== Protein inventory of whole zebrafish embryos with yolk retained, from cleavage through early gastrulation (rows 1–426 of 3837) ==

Zebrafish (Danio rerio) embryos from in vitro fertilization were collected at four stages spanning the maternal-to-zygotic transition: 64-cell, 256-cell, dome and 50% epiboly. Over this window, development switches from maternally deposited RNAs and proteins to transcripts made from the embryo's own genome. The embryos were lysed whole without removing the yolk, so yolk proteins stored in the egg are part of the material. This page pools all four stages into one ranking by share of measured protein signal.

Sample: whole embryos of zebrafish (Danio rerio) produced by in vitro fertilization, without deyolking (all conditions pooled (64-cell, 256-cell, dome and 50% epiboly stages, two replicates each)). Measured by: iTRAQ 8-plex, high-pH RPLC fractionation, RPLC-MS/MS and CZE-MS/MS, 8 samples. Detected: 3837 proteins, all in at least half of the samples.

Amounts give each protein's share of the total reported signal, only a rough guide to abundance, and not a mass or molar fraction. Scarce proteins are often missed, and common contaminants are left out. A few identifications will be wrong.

- F1R2S5	77000 ppm
- vtg2 (Vitellogenin 2) [Q1MTC4]	59000 ppm
- vtg1 (Vitellogenin 1) [Q1LWN2]	31000 ppm
- A0A2R8QN47	24000 ppm
- vtg3 (Vitellogenin 3, phosvitinless) [F1QQQ3]	17000 ppm
- A0A2R8QNH7	8600 ppm
- F1QV15	8000 ppm
- A0A2R8Q212	7100 ppm
- F8W3L6	6200 ppm
- actba/actbb (Actin, cytoplasmic 1) [Q7ZVI7]	5500 ppm
- A0A2R8Q720	4900 ppm
- eef2b (Elongation factor 2b) [Q6P3J5]	4100 ppm
- Q6P3L3	3900 ppm
- tubb4b (Tubulin beta chain) [Q6P5M9]	3600 ppm
- hspa8 (Heat shock cognate 71 kDa protein) [Q90473]	3600 ppm
- ckbb (creatine kinase) [Q8AY63]	3500 ppm
- hspd1 (60 kDa heat shock protein, mitochondrial) [Q803B0]	3500 ppm
- retsatl (Inactive all-trans-retinol 13,14-reductase) [B0S6C5]	3400 ppm
- p4hb (Protein disulfide-isomerase) [A0A0R4IPV5]	3100 ppm
- F1QN45	3100 ppm
- a2m3b (Uncharacterized protein LOC100101650 precursor) [F1QIP9]	3000 ppm
- A0A2R8RVS1	3000 ppm
- hsp90b1 (Endoplasmin) [Q7T3L3]	2900 ppm
- tuba4l (Tubulin alpha chain) [Q6TGS5]	2800 ppm
- atp5f1b (ATP synthase subunit beta) [A8WGC6]	2800 ppm
- atp5fa1 (ATP synthase subunit alpha) [Q08BA1]	2700 ppm
- mdh2 (Malate dehydrogenase) [Q7T334]	2700 ppm
- A0A0R4IGN3	2600 ppm
- hsp90ab1 (Heat shock protein HSP 90-beta) [O57521]	2600 ppm
- crp2 (Pentraxin family member) [Q7SZ53]	2600 ppm
- eno3 (Beta-enolase) [Q6TH14]	2400 ppm
- B8A478	2400 ppm
- Q6P3G1	2400 ppm
- gapdh (Glyceraldehyde-3-phosphate dehydrogenase) [Q5XJ10]	2400 ppm
- aldh18a1 (Delta-1-pyrroline-5-carboxylate synthase) [A4IGC8]	2300 ppm
- rps27a (Ubiquitin-ribosomal protein eS31 fusion protein) [Q7SXA3]	2300 ppm
- F1RED5	2300 ppm
- eef1a (Elongation factor 1-alpha) [Q92005]	2200 ppm
- A2CEW4	2200 ppm
- vcp (Transitional endoplasmic reticulum ATPase) [Q7ZU99]	2200 ppm
- cfl1 (Cofilin-1) [Q6TH32]	2200 ppm
- si:dkeyp-46h3.2 (Si:dkeyp-46h3.2) [A3KQ79]	2200 ppm
- cct8 (T-complex protein 1 subunit theta) [Q7ZU96]	2100 ppm
- Q6NV37	2000 ppm
- stip1 (Stress-induced-phosphoprotein 1) [Q5RKM3]	2000 ppm
- E7FE19	1800 ppm
- B8JKW4	1800 ppm
- serpina1 (Alpha-1-antitrypsin precursor) [Q5SPJ4]	1800 ppm
- pcna (Proliferating cell nuclear antigen) [Q9PTP1]	1800 ppm
- snd1 (Staphylococcal nuclease domain-containing protein 1) [Q7ZT42]	1700 ppm
- pdia4 (Protein disulfide-isomerase A4) [Q1ECX9]	1700 ppm
- eef1g (Elongation factor 1-gamma) [Q6PE25]	1700 ppm
- pkma (Pyruvate kinase) [Q7ZVT2]	1700 ppm
- A0A2R8QKW9	1700 ppm
- F1QFC0	1600 ppm
- ywhaz (14-3-3 protein zeta/delta) [B8JLJ3]	1600 ppm
- E9QJP3	1600 ppm
- F1QXP5	1600 ppm
- F1RCA1	1600 ppm
- ldhba (L-lactate dehydrogenase B-A chain) [Q9PVK4]	1600 ppm
- tcp1 (T-complex protein 1 subunit alpha) [Q9W792]	1500 ppm
- F1QYX8	1500 ppm
- pcxa (Pyruvate carboxylase) [A0A0R4IFJ4]	1500 ppm
- LOC100334800 (Microfibril-associated glycoprotein 4-like) [A0A2R8PYX8]	1500 ppm
- plg (Plasminogen) [F1Q890]	1500 ppm
- msna (Moesin a) [Q66I42]	1500 ppm
- A0A0G2L974	1500 ppm
- eprs1 (Bifunctional glutamate/proline--tRNA ligase) [F1QP23]	1500 ppm
- A0A2R8RLZ9	1500 ppm
- Q6TLG8	1400 ppm
- aars1 (Alanine--tRNA ligase) [Q1LVL2]	1400 ppm
- actn4 (Actinin, alpha 4) [H9GX78]	1400 ppm
- hspa4a (Heat shock 70 kDa protein 4a) [Q7ZU46]	1400 ppm
- cct5 (T-complex protein 1 subunit epsilon) [Q6NVI6]	1400 ppm
- igf2bp3 (Insulin-like growth factor 2 mRNA-binding protein 3) [Q9PW80]	1400 ppm
- tfa (Serotransferrin) [B8JL43]	1400 ppm
- tktb (transketolase) [Q6PHI8]	1400 ppm
- rrbp1a (Ribosome-binding protein 1a) [B8A4D7]	1400 ppm
- calr3b (Calreticulin) [A0A0R4IL29]	1400 ppm
- vdac2 (Non-selective voltage-gated ion channel VDAC2) [Q8AWD0]	1400 ppm
- F1RBU0	1300 ppm
- vldlr (Very low-density lipoprotein receptor) [E9QBA5]	1300 ppm
- F1QTT0	1300 ppm
- cltca (Clathrin heavy chain) [F1R966]	1300 ppm
- E7EXW8	1300 ppm
- F1Q7L0	1300 ppm
- rpl4 (Ribosomal protein L4) [Q7ZW95]	1300 ppm
- pfn2b (Profilin) [Q802D5]	1300 ppm
- Q6NYR0	1300 ppm
- prdx1 (Peroxiredoxin-1) [A2AWE1]	1300 ppm
- rpl13 (Large ribosomal subunit protein eL13) [Q90Z10]	1200 ppm
- A0A2R8Q710	1200 ppm
- rps3a (Small ribosomal subunit protein eS1) [Q6PBY1]	1200 ppm
- si:dkey-240e12.6 (Si:dkey-240e12.6) [A3KQR6]	1200 ppm
- A0A0E4AYA7	1200 ppm
- cct4 (T-complex protein 1 subunit delta) [Q6PH46]	1200 ppm
- myh10 (Myosin, heavy chain 10, non-muscle) [I3ISA3]	1200 ppm
- ywhaba (14-3-3 protein beta/alpha-A) [Q5PRD0]	1200 ppm
- cat (Catalase) [Q9PT92]	1200 ppm
- F1QZ09	1200 ppm
- aldh6a1 (Methylmalonate-semialdehyde/malonate-semialdehyde dehydrogenase [acylating], mitochondrial) [Q6DHT4]	1200 ppm
- F1QC64	1200 ppm
- Q7T2P2	1200 ppm
- si:dkeyp-98a7.4 (L-rhamnose-binding lectin ELEL-1-like) [Q1LVW4]	1200 ppm
- tufm (Elongation factor Tu) [Q5BJ17]	1200 ppm
- A0A2R8PV58	1200 ppm
- ganabb (Neutral alpha-glucosidase AB) [F1Q6Z9]	1200 ppm
- Q5BJJ2	1200 ppm
- rpl5b (Large ribosomal subunit protein uL18) [Q6IQB1]	1200 ppm
- F1QUW4	1200 ppm
- park7 (Parkinson disease protein 7 homolog) [Q5XJ36]	1200 ppm
- mfap4.14 (Microfibril-associated glycoprotein 4-like) [A0A2R8RUH9]	1200 ppm
- mvp (Major vault protein) [Q6P3L0]	1200 ppm
- eif3a (Eukaryotic translation initiation factor 3 subunit A) [Q6PCR7]	1100 ppm
- F1QTB5	1100 ppm
- pa2g4b (Proliferation-associated 2G4, b) [Q6PHD8]	1100 ppm
- rpl14 (Large ribosomal subunit protein eL14) [A8E526]	1100 ppm
- calr (Calreticulin) [F1Q8W8]	1100 ppm
- F1RBW3	1100 ppm
- psmd3 (26S proteasome non-ATPase regulatory subunit 3) [Q6NYV1]	1100 ppm
- mcm2 (DNA replication licensing factor MCM2) [A0A0R4IF65]	1100 ppm
- stmn1a (Stathmin) [Q1RLQ1]	1100 ppm
- atp5pd (ATP synthase subunit d, mitochondrial) [Q6PC77]	1100 ppm
- pygb (Alpha-1,4 glucan phosphorylase) [A4IG19]	1100 ppm
- rps11 (Small ribosomal subunit protein uS17) [Q7ZV05]	1100 ppm
- acadm (Medium-chain specific acyl-CoA dehydrogenase, mitochondrial) [A2CG95]	1100 ppm
- mcm4 (DNA replication licensing factor MCM4) [Q6NZV2]	1100 ppm
- rpl34 (Large ribosomal subunit protein eL34) [Q7ZWJ7]	1100 ppm
- Q6P0V8	1100 ppm
- tpm3 (Tropomyosin 3) [Q803M1]	1100 ppm
- F1QF00	1100 ppm
- gnb2l1 (Small ribosomal subunit protein RACK1) [O42248]	1100 ppm
- A2ARH3	1000 ppm
- prdx2 (Peroxiredoxin-1) [Q6DGJ6]	1000 ppm
- Q6YI49	1000 ppm
- phex (Phosphate-regulating endopeptidase homolog, X-linked) [A0A286Y855]	1000 ppm
- A0A2R8RID5	1000 ppm
- rps2 (Small ribosomal subunit protein uS5) [Q6NWC3]	1000 ppm
- F1QV29	1000 ppm
- nnt (NAD(P) transhydrogenase, mitochondrial) [Q6NYQ7]	1000 ppm
- clip1a (CAP-GLY domain-containing linker protein 1a) [E7F2X0]	1000 ppm
- si:ch211-125e6.13 (Si:ch211-125e6.12 protein) [B3DFJ9]	1000 ppm
- rpl23 (Large ribosomal subunit protein uL14) [Q6PC14]	1000 ppm
- rpl12 (Large ribosomal subunit protein uL11) [Q6DRE6]	980 ppm
- rps6 (40S ribosomal protein S6) [Q6DHL6]	980 ppm
- fabp3 (Fatty acid-binding protein 3, muscle and heart) [Q8UVG7]	970 ppm
- tln1 (Talin-1) [Q5U7N6]	970 ppm
- F1R9Y8	970 ppm
- E9QC30	960 ppm
- immt (MICOS complex subunit MIC60) [Q6PFS4]	960 ppm
- ppp1r3f (Si:ch211-167b20.8) [A0A0R4IXC4]	960 ppm
- rpl26 (Ribosomal protein L26) [Q7SXA1]	960 ppm
- A0A2R8QKD1	950 ppm
- F1R246	950 ppm
- A0A2R8QU07	950 ppm
- txna (Thioredoxin) [Q7ZUI4]	940 ppm
- Q8JFW7	940 ppm
- A0A2R8RTT5	940 ppm
- rps8 (Small ribosomal subunit protein eS8) [P62247]	930 ppm
- mcm3l (DNA replication licensing factor MCM3) [B8JKC1]	930 ppm
- si:dkey-241l7.2 (Si:dkey-241l7.2) [A0A140LFS0]	930 ppm
- thop1 (Thimet oligopeptidase) [Q6DHR6]	920 ppm
- F1R1P6	920 ppm
- A8KC02	910 ppm
- F1REP2	910 ppm
- F1Q8D2	910 ppm
- habp4 (Intracellular hyaluronan-binding protein 4) [Q5XJA5]	900 ppm
- F1QZU7	900 ppm
- usp5 (Ubiquitin carboxyl-terminal hydrolase) [Q1MT86]	900 ppm
- F1QB21	890 ppm
- A0A0R4IAE0	880 ppm
- ezrb (Ezrin) [Q5TZG5]	880 ppm
- tpi1a (Triosephosphate isomerase A) [Q1MTI4]	870 ppm
- eif4a1a (RNA helicase) [Q802C9]	870 ppm
- slc25a5 (ADP/ATP translocase) [Q8JHI0]	860 ppm
- zp2.3 (Zona pellucida sperm-binding protein 4) [F1QMZ0]	860 ppm
- dnmt1 (DNA (cytosine-5)-methyltransferase) [F1RCN0]	860 ppm
- pdcd6ip (Programmed cell death 6-interacting protein) [B8JLR1]	860 ppm
- oxct1a (Succinyl-CoA:3-ketoacid-coenzyme A transferase) [Q6AZB2]	850 ppm
- prdx6 (Peroxiredoxin-6) [Q6PBK9]	850 ppm
- rpl10 (Large ribosomal subunit protein uL16) [Q7ZV96]	840 ppm
- uchl3 (Ubiquitin carboxyl-terminal hydrolase) [Q504C0]	840 ppm
- im:7160392 (Uncharacterized protein LOC553299) [F1QY25]	840 ppm
- atp5po (ATP synthase peripheral stalk subunit OSCP, mitochondrial) [Q6DRD1]	840 ppm
- F1QL68	840 ppm
- A2BIM7	840 ppm
- F1R1S7	830 ppm
- psmc2 (26S proteasome regulatory subunit 7) [Q7T3B1]	830 ppm
- sod1 (Superoxide dismutase [Cu-Zn]) [O73872]	830 ppm
- F1RDA6	830 ppm
- Q6TNU6	820 ppm
- st13 (Hsc70-interacting protein) [Q6NX98]	820 ppm
- B8JIS8	810 ppm
- tprb (Nucleoprotein TPR) [Q5RI09]	810 ppm
- si:ch1073-75o15.3 (DEAD (Asp-Glu-Ala-Asp) box polypeptide 41) [E9QFV1]	810 ppm
- cap1 (Adenylyl cyclase-associated protein) [Q6YBS2]	810 ppm
- sars1 (Serine--tRNA ligase, cytoplasmic) [Q6DRC0]	800 ppm
- rpa1 (Replication protein A 70 kDa DNA-binding subunit) [Q6NY74]	800 ppm
- rpl6 (Large ribosomal subunit protein eL6) [Q567N5]	800 ppm
- mmut (Methylmalonyl-CoA mutase, mitochondrial) [A5D6S3]	800 ppm
- phb (Prohibitin) [Q7T1D8]	800 ppm
- psma1 (Proteasome subunit alpha type) [Q6DGX8]	800 ppm
- pitpnaa (Phosphatidylinositol transfer protein alpha isoform) [Q803U3]	800 ppm
- fkbp1aa (peptidylprolyl isomerase) [Q6PBJ8]	790 ppm
- F1Q8P7	790 ppm
- yars1 (Tyrosine--tRNA ligase, cytoplasmic) [Q6TGS6]	780 ppm
- sae1 (SUMO-activating enzyme subunit 1) [Q6IQS6]	780 ppm
- c9 (Complement component C9) [B8A565]	780 ppm
- cct6a (Chaperonin-containing TCP1, subunit 6A (zeta 1)) [Q7ZYX4]	770 ppm
- B3DKJ0	770 ppm
- cad (Multifunctional protein CAD) [U3JAV8]	770 ppm
- mdh1aa (Malate dehydrogenase) [Q801E6]	750 ppm
- F1QXV8	750 ppm
- ywhae1 (14-3-3 protein epsilon) [Q7ZW20]	740 ppm
- Q6IQE2	740 ppm
- F1Q4Q8	740 ppm
- zgc:162944 (Uncharacterized protein LOC569993) [B0UYN4]	740 ppm
- aldh9a1a (4-trimethylaminobutyraldehyde dehydrogenase A) [Q7ZVB2]	740 ppm
- lig1 (DNA ligase) [B0S533]	740 ppm
- A0A0G2KUJ0	740 ppm
- erlin1 (Erlin-1) [Q58EG2]	740 ppm
- A8KC30	740 ppm
- F1R3J0	730 ppm
- vdac1 (Non-selective voltage-gated ion channel VDAC1) [Q6NWC1]	730 ppm
- B3DIV6	730 ppm
- rpl7 (Large ribosomal subunit protein uL30) [Q6Q417]	730 ppm
- F1QP99	730 ppm
- pa2g4a (Novel protein similar to human proliferation-associated 2G4 protein (PA2G4)) [Q8AW82]	730 ppm
- rps14 (Small ribosomal subunit protein uS11) [Q6PBW3]	730 ppm
- F1QR17	730 ppm
- eif5a2 (Eukaryotic translation initiation factor 5A) [Q7ZUP4]	720 ppm
- A2BGU5	720 ppm
- got2a (Aspartate aminotransferase, mitochondrial) [Q7SYK7]	720 ppm
- F8W5B8	710 ppm
- ktn1 (Kinectin 1) [E7F049]	710 ppm
- B0UYD6	710 ppm
- B8JKN6	710 ppm
- psmd1 (26S proteasome non-ATPase regulatory subunit 1) [F1QK93]	710 ppm
- calr3a (Calreticulin) [Q6PE26]	710 ppm
- pfas (Phosphoribosylformylglycinamidine synthase) [Q5TZ72]	700 ppm
- B0R171	690 ppm
- calub (Calumenin-B) [Q7SXV9]	690 ppm
- atp5pf (ATP synthase-coupling factor 6, mitochondrial) [B8JM34]	690 ppm
- psmc3 (26S proteasome regulatory subunit 6A isoform X1) [A0A0R4ILA8]	690 ppm
- tpt1 (Translationally-controlled tumor protein homolog) [Q9DGK4]	690 ppm
- txndc5 (Thioredoxin domain-containing protein 5) [F1R184]	690 ppm
- eif3ba (Eukaryotic translation initiation factor 3 subunit B) [X1WET9]	690 ppm
- A0A0R4IT72	680 ppm
- adh5 (S-(hydroxymethyl)glutathione dehydrogenase) [Q6NXA6]	680 ppm
- hsdl2 (Hydroxysteroid dehydrogenase-like protein 2) [Q6P5L8]	680 ppm
- rps12 (40S ribosomal protein S12) [Q6PC90]	680 ppm
- R4GE02	670 ppm
- rps4x (Small ribosomal subunit protein eS4) [Q642H9]	670 ppm
- ranbp1 (Ran-specific GTPase-activating protein) [Q6NWK3]	670 ppm
- A0A0R4IUE2	670 ppm
- sdha (Succinate dehydrogenase [ubiquinone] flavoprotein subunit, mitochondrial) [Q7ZVF3]	670 ppm
- A0A1L1QZW8	670 ppm
- X1WFN0	670 ppm
- vars1 (Valine--tRNA ligase) [F1Q740]	660 ppm
- abcf2a (ATP-binding cassette sub-family F member 2) [F1QZ64]	660 ppm
- F1Q932	660 ppm
- F6NMZ5	660 ppm
- F1QS22	660 ppm
- F1QDQ1	660 ppm
- ppiab (Peptidyl-prolyl cis-trans isomerase) [Q6PC53]	660 ppm
- rpl18 (Ribosomal protein L18) [Q6DGL0]	650 ppm
- E7F017	650 ppm
- tuba2 (Tubulin alpha chain) [Q6P972]	650 ppm
- A0A0R4IST0	650 ppm
- snx1a (Sorting nexin-1) [F1Q9I7]	650 ppm
- pccb (Propionyl-CoA carboxylase beta chain, mitochondrial) [B0V0X1]	650 ppm
- ak2 (Adenylate kinase 2, mitochondrial) [Q1L8L9]	650 ppm
- F1QZA5	650 ppm
- phb2a (Prohibitin) [Q6PC13]	650 ppm
- canx (Calnexin) [F1QKS4]	640 ppm
- nap1l4a (Nucleosome assembly protein 1-like 4a) [A0A2R8Q4J7]	640 ppm
- rpl8 (Large ribosomal subunit protein uL2) [Q6P0V6]	640 ppm
- aldoaa (Fructose-bisphosphate aldolase) [Q803Q7]	640 ppm
- ywhaqa (Tyrosine 3-monooxygenase/tryptophan 5-monooxygenase activation protein, theta polypeptide a) [Q7ZUM0]	640 ppm
- E7FGD0	630 ppm
- smc2 (Structural maintenance of chromosomes protein) [B8A5K9]	630 ppm
- clta (Clathrin light chain) [E7F1Q8]	630 ppm
- c5 (Complement C5) [E7FCV2]	630 ppm
- F1QET7	630 ppm
- F1QK71	630 ppm
- B8JJ35	620 ppm
- dbnlb (Drebrin-like b) [F1QIB3]	620 ppm
- ppp2r1bb (Protein phosphatase 2 (Formerly 2A), regulatory subunit A, beta isoform) [Q642H5]	620 ppm
- gfpt1 (glutamine--fructose-6-phosphate transaminase (isomerizing)) [Q3S344]	610 ppm
- A0A2R8QE02	610 ppm
- ran (GTP-binding nuclear protein Ran) [P79735]	610 ppm
- A0A0R4IAV0	610 ppm
- gcat (2-amino-3-ketobutyrate coenzyme A ligase, mitochondrial) [F6P2R4]	610 ppm
- Q90WA5	610 ppm
- rpl23a (Large ribosomal subunit protein uL23) [F1QGI3]	610 ppm
- echs1 (Enoyl-CoA hydratase, mitochondrial) [Q7ZZ04]	610 ppm
- uba2 (SUMO-activating enzyme subunit 2) [Q7SXG4]	600 ppm
- gstr (Glutathione S-transferase rho) [Q1L907]	600 ppm
- B3DKJ9	600 ppm
- X1WCS8	600 ppm
- ahcy (adenosylhomocysteinase) [Q803T5]	600 ppm
- Q6NZU0	590 ppm
- B7ZD39	590 ppm
- igf2r (Cation-independent mannose 6-phosphate receptor) [Q2TTK0]	590 ppm
- F1RA25	590 ppm
- F1QPJ6	590 ppm
- rpl28 (Large ribosomal subunit protein eL28) [F1QFV6]	590 ppm
- h3f3a (Histone H3.3) [Q6PI20]	590 ppm
- gspt1l (G1 to S phase transition 1) [Q7T358]	590 ppm
- A0A0G2L009	590 ppm
- Q5RH26	590 ppm
- F1RCM3	590 ppm
- naa15b (N-alpha-acetyltransferase 15, NatA auxiliary subunit b) [A0A0R4I9S5]	590 ppm
- erlin2 (Erlin-2) [A3QK16]	580 ppm
- si:ch211-145c1.1 (L-rhamnose-binding lectin CSL2 isoform X1) [B0S5U6]	580 ppm
- hspe1 (10 kDa heat shock protein, mitochondrial) [F6NVJ1]	580 ppm
- drg1 (Developmentally-regulated GTP-binding protein 1) [Q7T340]	580 ppm
- F1QZL6	580 ppm
- F1QB47	580 ppm
- hars (Histidine--tRNA ligase) [E9QI36]	580 ppm
- eef1da (Eukaryotic Translation Elongation factor 1 delta A (guanine nucleotide exchange protein)) [A0A0R4IA30]	580 ppm
- A0A2R8QCQ9	580 ppm
- ssb (Lupus La protein) [Q7ZTI0]	580 ppm
- ganaba (Neutral alpha-glucosidase AB) [B3DIZ3]	570 ppm
- zgc:109753 (Fish-egg lectin-like isoform X1) [Q1RMB1]	570 ppm
- fth1a (Ferritin) [Q9DDT0]	570 ppm
- abcf1 (ATP-binding cassette sub-family F member 1) [A0A2R8QRC7]	570 ppm
- A0A0R4IF39	570 ppm
- F1QSY7	570 ppm
- ywhah (14-3-3 protein eta) [Q7T3G2]	560 ppm
- sumo3l/sumo3 (Small ubiquitin-related modifier 3-like) [Q6NV25]	560 ppm
- rpl19 (Large ribosomal subunit protein eL19) [Q6P5L3]	560 ppm
- rps10 (Ribosomal protein S10) [Q7T1J9]	560 ppm
- idh3a (Isocitrate dehydrogenase [NAD] subunit, mitochondrial) [Q6NV33]	560 ppm
- Q2L6L0	560 ppm
- aldocb (Fructose-bisphosphate aldolase C-B) [Q8JH70]	560 ppm
- A0A2R8RRC9	560 ppm
- rpl17 (Large ribosomal subunit protein uL22) [Q7T1K0]	560 ppm
- rps17 (Small ribosomal subunit protein eS17) [Q6P6F0]	550 ppm
- prr36a (Mucin-4) [F6P0E6]	550 ppm
- sucla2 (Succinate--CoA ligase [ADP-forming] subunit beta, mitochondrial) [Q6PBI0]	550 ppm
- A0A2R8RWH8	550 ppm
- cst14a.2 (Cystatin-B) [A7MCL7]	550 ppm
- rpl21 (Large ribosomal subunit protein eL21) [Q6IQQ0]	550 ppm
- txndc17 (Thioredoxin domain-containing protein 17) [Q6DBT3]	550 ppm
- calm1a (Calmodulin) [Q6PI52]	550 ppm
- arcn1b (Coatomer subunit delta) [Q7ZU89]	550 ppm
- B0S5S6	550 ppm
- faah2b (Fatty-acid amide hydrolase 2-B) [Q05AM4]	540 ppm
- ddx1 (ATP-dependent RNA helicase) [F1R2L8]	540 ppm
- psma6b (Proteasome subunit alpha type) [Q6DGY8]	540 ppm
- B8JIS1	540 ppm
- fetub (Fetuin B) [E7FE90]	540 ppm
- f13a1a.1 (Coagulation factor XIII, A1 polypeptide a, tandem duplicate 1) [F1QC84]	540 ppm
- cpdb (Carboxypeptidase D, b) [E7FFQ7]	540 ppm
- nccrp1 (F-box only protein 50) [Q568V3]	540 ppm
- paics (Bifunctional phosphoribosylaminoimidazole carboxylase/phosphoribosylaminoimidazole succinocarboxamide synthetase isoform X2) [Q7ZUN6]	540 ppm
- F1RBF6	530 ppm
- cars1 (Cysteine--tRNA ligase, cytoplasmic) [E7FGP2]	530 ppm
- F1R9Y9	530 ppm
- qdprb.2 (Dihydropteridine reductase) [A0A2R8PY37]	530 ppm
- A0A0R4IJ12	530 ppm
- psmc4 (26S proteasome regulatory subunit 6B) [B0R1D0]	530 ppm
- B8JI15	530 ppm
- ndufa4a (Cytochrome c oxidase subunit NDUFA4) [Q7ZTT8]	530 ppm
- zgc:174260 (Thyroxine-binding globulin) [A8KBW0]	530 ppm
- glud1b (glutamate dehydrogenase [NAD(P)(+)]) [Q6P3L9]	520 ppm
- Q6DI32	520 ppm
- F1QVB1	520 ppm
- eif3c (Eukaryotic translation initiation factor 3 subunit C) [Q6PFQ2]	520 ppm
- ywhabl (Tyrosine 3-monooxygenase/tryptophan 5-monooxygenase activation protein, beta polypeptide like isoform X1) [Q6P102]	520 ppm
- crp3 (Pentraxin family member) [A3KPG5]	520 ppm
- bub3 (Mitotic checkpoint protein BUB3) [U3JAH9]	520 ppm
- naa50 (N-alpha-acetyltransferase 50) [Q6DBY2]	520 ppm
- hadhaa (Trifunctional enzyme subunit alpha, mitochondrial) [A7YT47]	510 ppm
- cenpe (Centromere-associated protein E) [E7F2U4]	510 ppm
- stau2 (Double-stranded RNA-binding protein Staufen homolog 2) [Q7ZW47]	510 ppm
- pgam1a (Phosphoglycerate mutase) [Q7SZR4]	510 ppm
- kars1 (Lysine--tRNA ligase) [A0A0R4IC11]	510 ppm
- eif4bb (Eukaryotic translation initiation factor 4B) [F1Q8G3]	510 ppm
- cse1l (Exportin-2) [Q7SZC2]	510 ppm
- F1RDV2	510 ppm
- gstp1.2 (Glutathione S-transferase) [Q9DDU5]	510 ppm
- psmb1 (Proteasome subunit beta type-1) [Q6DRF3]	500 ppm
- srsf1a/srsf1b (Serine/arginine-rich splicing factor 1A) [Q7SXP4]	500 ppm
- F1R0W9	500 ppm
- ncl (Nucleolin) [B8JLQ3]	500 ppm
- F1QQI6	500 ppm
- A0A2R9YJG7	500 ppm
- F1QCT6	500 ppm
- rps16 (Small ribosomal subunit protein uS9) [Q1LWH1]	500 ppm
- A0A0R4IU44	500 ppm
- smarca5 (SWI/SNF-related matrix-associated actin-dependent regulator of chromatin subfamily A member 5) [B8A552]	500 ppm
- F1Q8J4	490 ppm
- A0A2R8Q951	490 ppm
- F1QHK0	490 ppm
- txnl1 (Thioredoxin-like 1) [F6NTA0]	490 ppm
- lmnb1 (Lamin B1) [F1QHC4]	490 ppm
- ybx1 (Y-box-binding protein 1) [B5DE31]	490 ppm
- rpl36a (Large ribosomal subunit protein eL42) [P61485]	490 ppm
- psmc6 (26S proteasome regulatory subunit 10B) [Q6DRD2]	490 ppm
- nomo (BOS complex subunit NOMO1) [X1WEJ6]	490 ppm
- rps9 (Small ribosomal subunit protein uS4) [Q6P5M3]	490 ppm
- eif3d (Eukaryotic translation initiation factor 3 subunit D) [Q6TH15]	490 ppm
- acat1 (Acetyl-CoA acetyltransferase, mitochondrial) [Q6AZA0]	490 ppm
- A5WVM5	490 ppm
- kpnb1 (Importin subunit beta-1) [A0A0R4IMZ8]	490 ppm
- pfn2a (Profilin) [Q7ZVJ0]	490 ppm
- rpl24 (Large ribosomal subunit protein eL24) [Q8JGR4]	490 ppm
- A2BIN5	480 ppm
- npm2b (Nucleoplasmin) [B2CQD3]	480 ppm
- F8W608	480 ppm
- pon3.2 (Paraoxonase) [F1R1X3]	480 ppm
- F1QG82	480 ppm
- prep (Prolyl endopeptidase) [Q503E2]	480 ppm
- mapre1a (Microtubule-associated protein RP/EB family member 1) [Q6P020]	480 ppm
- Q5RIF1	480 ppm
- A0A2R8PXN0	480 ppm
- rpl7a (60S ribosomal protein L7a) [Q6PBZ1]	480 ppm
- dnajc3a (DnaJ homolog subfamily C member 3) [Q6P0U6]	480 ppm
- rpl18a (Large ribosomal subunit protein eL20) [Q7ZWJ4]	480 ppm
- rpl35 (Large ribosomal subunit protein uL29) [Q8JHJ1]	480 ppm
- A0A286Y8J9	480 ppm
- ogdha (2-oxoglutarate dehydrogenase complex component E1) [F1Q5B8]	480 ppm
- Q6NX06	480 ppm
- lonp1 (Lon protease homolog, mitochondrial) [A0A0R4IH79]	470 ppm

Vitellogenins 1, 2 and 3 lead the named proteins. These are yolk precursors made in the mother's liver and stored in the oocyte, so they reflect the intact yolk rather than the embryo's own cells. Below them are familiar abundant cellular proteins: actin, tubulins, elongation factors, glycolytic enzymes, cytosolic and ER chaperones (HSC70, HSP90, endoplasmin, protein disulfide-isomerases) and mitochondrial ATP synthase. Values are each protein's share of the total measured signal, not absolute amounts.